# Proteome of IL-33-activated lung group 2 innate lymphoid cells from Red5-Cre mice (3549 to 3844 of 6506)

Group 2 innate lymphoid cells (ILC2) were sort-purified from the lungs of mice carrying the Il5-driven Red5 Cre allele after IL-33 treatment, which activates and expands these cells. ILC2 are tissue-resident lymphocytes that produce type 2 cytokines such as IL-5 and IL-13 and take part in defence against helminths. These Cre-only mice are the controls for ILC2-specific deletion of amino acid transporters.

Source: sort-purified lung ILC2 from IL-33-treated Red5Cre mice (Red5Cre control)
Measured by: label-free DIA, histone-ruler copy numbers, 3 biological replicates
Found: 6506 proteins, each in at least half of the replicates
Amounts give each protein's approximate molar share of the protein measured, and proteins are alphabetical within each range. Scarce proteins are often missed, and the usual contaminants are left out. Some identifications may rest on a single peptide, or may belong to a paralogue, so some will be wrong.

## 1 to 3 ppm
BRISC complex subunit Abraxas 2 (Abraxas2) [Q3TCJ1]; Arf-GAP with coiled-coil, ANK repeat and PH domain-containing protein 2 (Acap2) [Q6ZQK5]; Adrenocortical dysplasia protein (Acd) [Q5EE38]; Double-stranded RNA-specific adenosine deaminase (Adar) [Q99MU3]; Arf-GAP domain and FG repeat-containing protein 2 (Agfg2) [Q80WC7]; 1-acyl-sn-glycerol-3-phosphate acyltransferase alpha (Agpat1) [O35083]; S-adenosylhomocysteine hydrolase-like protein 1 (Ahcyl1) [Q80SW1]; Axin interactor, dorsalization-associated protein (Aida) [Q8C4Q6]; Aflatoxin B1 aldehyde reductase member 2 (Akr7a2) [Q8CG76]; Aldehyde dehydrogenase X, mitochondrial (Aldh1b1) [Q9CZS1]; Alpha-aminoadipic semialdehyde dehydrogenase (Aldh7a1) [Q9DBF1]; Dolichyl pyrophosphate Glc1Man9GlcNAc2 alpha-1,3-glucosyltransferase (Alg8) [Q6P8H8]; Anaphase-promoting complex subunit 1 (Anapc1) [P53995]; Anaphase-promoting complex subunit 2 (Anapc2) [Q8BZQ7]; Protein angel homolog 2 (Angel2) [Q8K1C0].
Ankyrin repeat and KH domain-containing 1 (Ankhd1) [E9PUR0]; Anthrax toxin receptor 2 (Antxr2) [Q6DFX2]; AP-1 complex subunit sigma-2 (Ap1s2) [Q9DB50]; Arginine and glutamate-rich protein 1 (Arglu1) [Q3UL36]; Asparagine synthetase [glutamine-hydrolyzing] (Asns) [Q61024]; Ataxin-1 (Atxn1) [P54254]; Beta-1,4-galactosyltransferase 1 (B4galt1) [P15535]; Branched-chain-amino-acid aminotransferase, cytosolic (Bcat1) [P24288]; BH3-interacting domain death agonist (Bid) [P70444]; Dual E2 ubiquitin-conjugating enzyme/E3 ubiquitin-protein ligase BIRC6 (Birc6) [O88738]; Flavin reductase (NADPH) (Blvrb) [Q923D2]; BMS1 homolog, ribosome assembly protein (Yeast) (Bms1) [Q6PGF5]; BRO1 domain-containing protein BROX (Brox) [Q8K2Q7]; Complement C3 (C3) [P01027]; Caspase recruitment domain-containing protein 19 (Card19) [Q9D1I2].
E3 ubiquitin-protein ligase Hakai (Cbll1) [Q9JIY2]; E3 SUMO-protein ligase CBX4 (Cbx4) [O55187]; Coiled-coil domain-containing protein 127 (Ccdc127) [Q3TC33]; Coiled-coil domain-containing protein 43 (Ccdc43) [Q9CR29]; Cyclin-H (Ccnh) [Q61458]; Cell surface glycoprotein CD200 receptor 1 (Cd200r1) [Q9ES57]; Ubiquitin-conjugating enzyme E2 R1 (Cdc34) [Q8CFI2]; CDC42 small effector protein 1 (Cdc42se1) [Q8BHL7]; CCAAT/enhancer-binding protein zeta (Cebpz) [P53569]; Histone H3-like centromeric protein A (Cenpa) [O35216]; Centrosome-associated protein CEP250 (Cep250) [Q60952]; Ceramide transfer protein (Cert1) [Q9EQG9]; Calcium and integrin-binding protein 1 (Cib1) [Q9Z0F4]; Lipid scramblase CLPTM1L (Clptm1l) [Q8BXA5]; Clathrin light chain A (Clta) [O08585].
CCR4-NOT transcription complex subunit 11 (Cnot11) [Q9CWN7]; CCR4-NOT transcription complex subunit 7 (Cnot7) [Q60809]; Conserved oligomeric Golgi complex subunit 2 (Cog2) [Q921L5]; Collagen alpha-1(VI) chain (Col6a1) [Q04857]; COMM domain-containing protein 1 (Commd1) [Q8K4M5]; COMM domain-containing protein 8 (Commd8) [Q9CZG3]; Heme A synthase COX15 (Cox15) [Q8BJ03]; Protein CREG1 (Creg1) [O88668]; Crystallin beta-gamma domain-containing 1 (Crybg1) [A0A0G2JG52]; C-terminal-binding protein 2 (Ctbp2) [P56546]; Pre-mRNA-splicing factor CWC22 homolog (Cwc22) [Q8C5N3]; CXXC-type zinc finger protein 1 (Cxxc1) [Q9CWW7]; Ubiquitin carboxyl-terminal hydrolase CYLD (Cyld) [Q80TQ2]; DDB1- and CUL4-associated factor 1 (Dcaf1) [Q80TR8]; Probable ATP-dependent RNA helicase DDX10 (Ddx10) [Q80Y44].
DENN domain-containing protein 1C (Dennd1c) [Q8CFK6]; DEP domain-containing mTOR-interacting protein (Deptor) [Q570Y9]; Delta(24)-sterol reductase (Dhcr24) [Q8VCH6]; Dihydroorotate dehydrogenase (quinone), mitochondrial (Dhodh) [O35435]; DEAH (Asp-Glu-Ala-His) box polypeptide 37 (Dhx37) [Q6NZL1]; Death-inducer obliterator 1 (Dido1) [Q8C9B9]; DnaJ homolog subfamily C member 17 (Dnajc17) [Q91WT4]; DnaJ homolog subfamily C member 5 (Dnajc5) [P60904]; Diphthine methyl ester synthase (Dph5) [Q9CWQ0]; Dolichol-phosphate mannosyltransferase subunit 3 (Dpm3) [Q9D1Q4]; Dipeptidyl peptidase 2 (Dpp7) [Q9ET22]; Dynein light chain Tctex-type 3 (Dynlt3) [P56387]; EEF1A lysine methyltransferase 1 (Eef1akmt1) [Q9CY45]; Probable RNA-binding protein EIF1AD (Eif1ad) [Q3THJ3]; Exocyst complex component 2 (Exoc2) [Q9D4H1].
Exocyst complex component 7 (Exoc7) [O35250]; Nuclease EXOG, mitochondrial (Exog) [Q8C163]; Protein phosphatase EYA3 (Eya3) [P97480]; Histone-lysine N-methyltransferase EZH2 (Ezh2) [Q61188]; Oxaloacetate tautomerase Fahd2a, mitochondrial (Fahd2a) [Q3TC72]; FAT atypical cadherin 1 (Fat1) [A0A087WRT4]; rRNA-processing protein FCF1 homolog (Fcf1) [Q9CTH6]; FH1/FH2 domain-containing protein 1 (Fhod1) [Q6P9Q4]; FK506-binding protein 15 (Fkbp15) [Q6P9Q6]; Formin-binding protein 4 (Fnbp4) [Q6ZQ03]; tRNA (cytidine(32)/guanosine(34)-2'-O)-methyltransferase (Ftsj1) [Q8CBC7]; pre-rRNA 2'-O-ribose RNA methyltransferase FTSJ3 (Ftsj3) [Q9DBE9]; Tissue alpha-L-fucosidase (Fuca1) [Q99LJ1]; Glutaryl-CoA dehydrogenase, mitochondrial (Gcdh) [Q60759]; Gem-associated protein 5 (Gemin5) [Q8BX17].
ARF GTPase-activating protein GIT1 (Git1) [Q68FF6]; Glomulin (Glmn) [Q8BZM1]; Golgin subfamily A member 5 (Golga5) [Q9QYE6]; Golgi-associated PDZ and coiled-coil motif-containing protein (Gopc) [Q8BH60]; GRIP1-associated protein 1 (Gripap1) [Q8VD04]; General transcription factor IIH subunit 2 (Gtf2h2) [Q9JIB4]; General transcription factor IIIC, polypeptide 3 (Gtf3c3) [Q3TMP1]; HCLS1-binding protein 3 (Hs1bp3) [Q3TC93]; INO80 complex subunit C (Ino80c) [Q8BHA0]; Inositol polyphosphate 5-phosphatase K (Inpp5k) [Q8C5L6]; Integrator complex subunit 12 (Ints12) [Q9D168]; Importin-11 (Ipo11) [Q8K2V6]; Integrin alpha-E (Itgae) [Q60677]; Inositol 1,4,5-trisphosphate receptor-interacting protein (Itprip) [Q3TNL8]; Tyrosine-protein kinase JAK1 (Jak1) [P52332].
Histone acetyltransferase KAT8 (Kat8) [Q9D1P2]; Uncharacterized protein KIAA2013 (Kiaa2013) [Q91X21]; Kinesin-like protein KIFC1 (Kifc1) [Q9QWT9]; Kinesin light chain 4 (Klc4) [Q9DBS5]; Kinase suppressor of Ras 1 (Ksr1) [Q61097]; Laminin subunit beta-2 (Lamb2) [Q61292]; Lysosome-associated membrane glycoprotein 1 (Lamp1) [P11438]; Lysocardiolipin acyltransferase 1 (Lclat1) [Q3UN02]; LIM domain-binding protein 1 (Ldb1) [P70662]; LETM1 domain-containing protein 1 (Letmd1) [Q924L1]; DNA ligase 3 (Lig3) [P97386]; Lysosomal acid lipase/cholesteryl ester hydrolase (Lipa) [Q9Z0M5]; Lipase maturation factor 1 (Lmf1) [Q3U3R4]; Leucine-rich repeat and calponin homology domain-containing protein 1 (Lrch1) [P62046]; MAD2L1-binding protein (Mad2l1bp) [Q9DCX1].
MAP kinase-activating death domain protein (Madd) [Q80U28]; Transcription factor MafG (Mafg) [O54790]; m-AAA protease-interacting protein 1, mitochondrial (Maip1) [Q8BHE8]; Mitogen-activated protein kinase kinase kinase 7 (Map3k7) [Q62073]; MAP7 domain-containing protein 1 (Map7d1) [A2AJI0]; Mitogen-activated protein kinase 6 (Mapk6) [Q61532]; MAU2 chromatid cohesion factor homolog (Mau2) [Q9D2X5]; Malonyl-CoA-acyl carrier protein transacylase, mitochondrial (Mcat) [Q8R3F5]; Mediator of RNA polymerase II transcription subunit 11 (Med11) [Q9D8C6]; Mediator of RNA polymerase II transcription subunit 16 (Med16) [Q6PGF3]; Mediator of RNA polymerase II transcription subunit 23 (Med23) [Q80YQ2]; Mediator of RNA polymerase II transcription subunit 27 (Med27) [Q9DB40]; Mediator of RNA polymerase II transcription subunit 4 (Med4) [Q9CQA5]; Transport and Golgi organization protein 1 homolog (Mia3) [Q8BI84]; Multiple myeloma tumor-associated protein 2 homolog (Mmtag2) [Q99LX5].
Large ribosomal subunit protein uL30m (Mrpl30) [Q9D7N6]; Large ribosomal subunit protein bL32m (Mrpl32) [Q9DCI9]; Large ribosomal subunit protein mL48 (Mrpl48) [Q8JZS9]; Large ribosomal subunit protein mL51 (Mrpl51) [Q9CPY1]; Small ribosomal subunit protein uS14m (Mrps14) [Q9CR88]; Small ribosomal subunit protein mS31 (Mrps31) [Q61733]; Phosphatidylinositol-3,5-bisphosphate 3-phosphatase MTMR2 (Mtmr2) [Q9Z2D1]; Phosphatidylinositol-3,5-bisphosphate 3-phosphatase MTMR6 (Mtmr6) [Q8VE11]; Myotubularin-related protein 9 (Mtmr9) [Q9Z2D0]; NADH-ubiquinone oxidoreductase chain 5 (Mtnd5) [P03921]; Mitotic-spindle organizing protein 2 (Mzt2) [Q9CQ25]; SOSS complex subunit B2 (Nabp1) [Q8BGW5]; N-acetyl-D-glucosamine kinase (Nagk) [Q9QZ08]; Nibrin (Nbn) [Q9R207]; Complex I intermediate-associated protein 30, mitochondrial (Ndufaf1) [Q9CWX2].
Arginine-hydroxylase NDUFAF5, mitochondrial (Ndufaf5) [A2APY7]; Nuclear factor of activated T-cells, cytoplasmic 1 (Nfatc1) [O88942]; Nuclear transcription factor Y subunit alpha (Nfya) [P23708]; Neutrophilic granule protein (Ngp) [O08692]; Nipped-B-like protein (Nipbl) [Q6KCD5]; Nuclear receptor 2C2-associated protein (Nr2c2ap) [Q3TV70]; Non-structural maintenance of chromosomes element 3 homolog (Nsmce3) [Q9CPR8]; N-terminal Xaa-Pro-Lys N-methyltransferase 1 (Ntmt1) [Q8R2U4]; Nucleobindin-2 (Nucb2) [P81117]; Centriole and centriolar satellite protein OFD1 (Ofd1) [Q80Z25]; Origin recognition complex subunit 3 (Orc3) [Q9JK30]; Oxysterol-binding protein-related protein 11 (Osbpl11) [Q8CI95]; OTU domain-containing protein 4 (Otud4) [B2RRE7]; Deubiquitinase OTUD6B (Otud6b) [Q8K2H2]; Polyadenylate-binding protein-interacting protein 1 (Paip1) [Q8VE62].
Prenylcysteine oxidase 1 (Pcyox1) [Q9CQF9]; Pyruvate dehydrogenase E1 component subunit alpha, testis-specific form, mitochondrial (Pdha2) [P35487]; Pyruvate dehydrogenase protein X component, mitochondrial (Pdhx) [Q8BKZ9]; Chronophin (Pdxp) [P60487]; Geranylgeranyl transferase type-1 subunit beta (Pggt1b) [Q8BUY9]; PHD finger protein 23 (Phf23) [Q8BSN5]; PH-interacting protein (Phip) [Q8VDD9]; Phosphatidylinositol 5-phosphate 4-kinase type-2 gamma (Pip4k2c) [Q91XU3]; Lysosomal phospholipase A and acyltransferase (Pla2g15) [Q8VEB4]; Putative phospholipase B-like 2 (Plbd2) [Q3TCN2]; Pleckstrin homology domain-containing family F member 2 (Plekhf2) [Q91WB4]; Phosphomevalonate kinase (Pmvk) [Q9D1G2]; Protein O-glucosyltransferase 1 (Poglut1) [Q8BYB9]; DNA polymerase beta (Polb) [Q8K409]; Protein phosphatase 1F (Ppm1f) [Q8CGA0].
Serine/threonine-protein phosphatase 4 regulatory subunit 3B (Ppp4r3b) [Q922R5]; cAMP-dependent protein kinase type II-beta regulatory subunit (Prkar2b) [P31324]; Protein arginine N-methyltransferase 3 (Prmt3) [Q922H1]; Proline-rich protein 14 (Prr14) [Q7TPN9]; Tyrosine-protein phosphatase non-receptor type 18 (Ptpn18) [Q61152]; Tyrosine-protein phosphatase non-receptor type 22 (Ptpn22) [P29352]; tRNA pseudouridine synthase-like 1 (Pusl1) [A2ADA5]; Splicing factor C9orf78 homolog (Q3TQI7); UPF0488 protein C8orf33 homolog (Q3U6N9); Uncharacterized protein CXorf38 homolog (Q8C5K5); Transmembrane protein C16orf54 homolog (Q8C708); UPF0538 protein C2orf76 homolog (Q9CRW3); Ras-related protein Rab-32 (Rab32) [Q9CZE3]; Rap1 GTPase-activating protein 2 (Rap1gap2) [Q5SVL6]; RAS p21 protein activator 1 (Rasa1) [E9PYG6].
Serine hydrolase RBBP9 (Rbbp9) [O88851]; RanBP-type and C3HC4-type zinc finger-containing protein 1 (Rbck1) [Q9WUB0]; Retinoblastoma-like protein 2 (Rbl2) [Q64700]; Transcription factor RelB (Relb) [Q04863]; RalBP1-associated Eps domain-containing protein 1 (Reps1) [O54916]; Riboflavin kinase (Rfk) [Q8CFV9]; Regulator of G-protein signaling 19 (Rgs19) [Q9CX84]; Rho-related GTP-binding protein RhoC (Rhoc) [Q62159]; Ras and Rab interactor 3 (Rin3) [P59729]; Regulator of MON1-CCZ1 complex (Rmc1) [Q8VC42]; Regulator of microtubule dynamics protein 3 (Rmdn3) [Q3UJU9]; Retinitis pigmentosa 9 protein homolog (rp9) [P97762]; Large ribosomal subunit protein eL42 (Rpl36a) [P83882]; Ribonuclease P protein subunit p25-like protein (Rpp25l) [Q99JH1]; Ribosomal protein S6 kinase alpha-4 (Rps6ka4) [Q9Z2B9].
Ribonucleoside-diphosphate reductase subunit M2 (Rrm2) [P11157]; Remodeling and spacing factor 1 (Rsf1) [E9PWW9]; Probable ribosome biogenesis protein RLP24 (Rsl24d1) [Q99L28]; Retinoic acid receptor RXR-beta (Rxrb) [P28704]; Sterile alpha motif domain-containing protein 1 (Samd1) [D3YXK1]; Myotubularin-related protein 5 (Sbf1) [Q6ZPE2]; SR-related and CTD-associated factor 8 (Scaf8) [Q6DID3]; Sec1 family domain-containing protein 2 (Scfd2) [Q8BTY8]; Protein SCO2 homolog, mitochondrial (Sco2) [Q8VCL2]; Sec24-related gene family, member D (S. cerevisiae) (Sec24d) [Q6NXL1]; Selenoprotein K (Selenok) [Q9JLJ1]; Sentrin-specific protease 7 (Senp7) [Q8BUH8]; Serine incorporator 3 (Serinc3) [Q9QZI9]; Alpha-1-antitrypsin 1-1 (Serpina1a/Serpina1c) [P07758]; SAGA-associated factor 29 (Sgf29) [Q9DA08].
Leucine-rich repeat protein SHOC-2 (Shoc2) [O88520]; NAD-dependent protein deacylase sirtuin-5, mitochondrial (Sirt5) [Q8K2C6]; Superkiller complex protein 2 (Skic2) [Q6NZR5]; Superkiller complex protein 3 (Skic3) [F8VPK0]; Src-like-adapter 2 (Sla2) [Q8R4L0]; Monocarboxylate transporter 1 (Slc16a1) [P53986]; Mitochondrial thiamine pyrophosphate carrier (Slc25a19) [Q9DAM5]; Mitochondrial nicotinamide adenine dinucleotide transporter SLC25A51 (Slc25a51) [Q5HZI9]; Solute carrier family 35 member B1 (Slc35b1) [P97858]; Adenosine 3'-phospho 5'-phosphosulfate transporter 1 (Slc35b2) [Q91ZN5]; Schlafen family member 5 (Slfn5) [Q8CBA2]; Structural maintenance of chromosomes protein 6 (Smc6) [Q924W5]; Small integral membrane protein 20 (Smim20) [D3Z7Q2]; Smad nuclear-interacting protein 1 (Snip1) [Q8BIZ6]; Sorting nexin-27 (Snx27) [Q3UHD6].
Transcription factor Sp2 (Sp2) [Q9D2H6]; Spastin (Spast) [Q9QYY8]; Striatin-3 (Strn3) [Q9ERG2]; Syntaxin-binding protein 5 (Stxbp5) [Q8K400]; Inactive C-alpha-formylglycine-generating enzyme 2 (Sumf2) [Q8BPG6]; Histone-lysine N-methyltransferase SUV39H1 (Suv39h1) [O54864]; TBC1 domain family member 9B (Tbc1d9b) [Q5SVR0]; Tubulin-specific chaperone cofactor E-like protein (Tbcel) [Q8C5W3]; TATA-box-binding protein (Tbp) [P29037]; Testis-expressed protein 264 homolog (Tex264) [E9Q137]; Probable tRNA(His) guanylyltransferase (Thg1l) [Q9CY52]; Mitochondrial import inner membrane translocase subunit Tim21 (Timm21) [Q8CCM6]; Mitochondrial import inner membrane translocase subunit Tim29 (Timm29) [Q8BGX2]; Mitochondrial import inner membrane translocase subunit Tim8 A (Timm8a1) [Q9WVA2]; Protein kish-B (Tmem167b) [Q80X45].
Transmembrane protein 209 (Tmem209) [Q8BRG8]; Transmembrane protein 230 (Tmem230) [Q8CIB6]; Transmembrane protein with metallophosphoesterase domain (Tmppe) [D3Z286]; Traf2 and NCK-interacting protein kinase (Tnik) [P83510]; Troponin T, fast skeletal muscle (Tnnt3) [Q9QZ47]; Transportin-2 (Tnpo2) [Q99LG2]; TP53-binding protein 1 (Tp53bp1) [P70399]; Transthyretin (Ttr) [P07309]; Tumor suppressor candidate gene 1 protein homolog (Tusc1) [Q673H1]; Terminal uridylyltransferase 4 (Tut4) [B2RX14]; Ubiquitin-conjugating enzyme E2 E1 (Ube2e1) [P52482]; Ubiquitin-conjugating enzyme E2 G2 (Ube2g2) [P60605]; Ubiquitin-conjugating enzyme E2 Q1 (Ube2q1) [Q7TSS2]; Ubiquitin conjugation factor E4 B (Ube4b) [Q9ES00]; UBX domain-containing protein 6 (Ubxn6) [Q99PL6].
Ubiquitin carboxyl-terminal hydrolase isozyme L1 (Uchl1) [Q9R0P9]; UPF3 regulator of nonsense transcripts homolog B (yeast) (Upf3b) [Q3ULL6]; Ubiquinol-cytochrome c reductase complex assembly factor 1 (Uqcc1) [Q9CWU6]; Upstream stimulatory factor 1 (Usf1) [Q61069]; Something about silencing protein 10 (Utp3) [Q9JI13]; Deubiquitinating protein VCPIP1 (Vcpip1) [Q8CDG3]; Protein virilizer homolog (Virma) [A2AIV2]; Vacuolar protein sorting-associated protein 33B (Vps33b) [P59016]; Vacuolar protein sorting-associated protein 45 (Vps45) [P97390]; WASH complex subunit 5 (Washc5) [Q8C2E7]; WW domain-binding protein 4 (Wbp4) [Q61048]; WD repeat and HMG-box DNA-binding protein 1 (Wdhd1) [P59328]; pre-mRNA 3' end processing protein WDR33 (Wdr33) [Q8K4P0]; Winged helix repair factor 1 (Whr1) [Q9JHN8]; Protein wntless homolog (Wls) [Q6DID7].
DNA repair protein XRCC1 (Xrcc1) [Q60596]; 5'-3' exoribonuclease 1 (Xrn1) [P97789]; YEATS domain-containing protein 4 (Yeats4) [Q9CR11]; Protein YIPF4 (Yipf4) [Q8C407]; Zinc finger CCCH domain-containing protein 4 (Zc3h4) [Q6ZPZ3]; Zinc finger CCHC domain-containing protein 10 (Zcchc10) [Q9CX48]; Zinc finger matrin-type protein 2 (Zmat2) [Q9CPW7]; Zinc finger, MYND-type-containing 8 (Zmynd8) [Q3U1M7]; Zinc finger protein 740 (Znf740) [Q6NZQ6]; Zinc finger protein 800 (Znf800) [Q0VEE6]; Zinc finger protein 830 (Znf830) [Q8R1N0].